## RNF7 (Ring finger protein 7), Sus scrofa

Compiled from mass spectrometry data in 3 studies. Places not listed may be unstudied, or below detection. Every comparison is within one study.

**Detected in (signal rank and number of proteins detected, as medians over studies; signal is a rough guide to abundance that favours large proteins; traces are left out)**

- liver | no. 2900 of 5600 (1 study)
- pancreas | no. 4100 of 6900 (1 study)
- pancreatic ductal organoids | no. 5400 of 8300 (1 study)